SAUSA300_0409, Myeloperoxidase inhibitor SPIN, Staphylococcus aureus [A0A0H2XGR0]

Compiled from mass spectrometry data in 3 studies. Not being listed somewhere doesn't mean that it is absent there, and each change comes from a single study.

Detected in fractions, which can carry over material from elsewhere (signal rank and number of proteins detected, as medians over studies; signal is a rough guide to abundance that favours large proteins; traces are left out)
cultured cells, culture medium [rank 88 of 950 (2 studies, 23 to 150)]

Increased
16 h vs 3 h of growth [secreted proteins from Staphylococcus aureus USA300 LAC cultures grown in TSB]: 2.2x (n=4)
growth in milk vs growth on bovine serum [Staphylococcus aureus JE2 (MRSA) cultures grown on agar]: quantified only in Milk (n=5)

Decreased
growth on bovine serum vs growth on BHI [Staphylococcus aureus JE2 (MRSA) cultures grown on agar]: quantified only in BHI (n=5)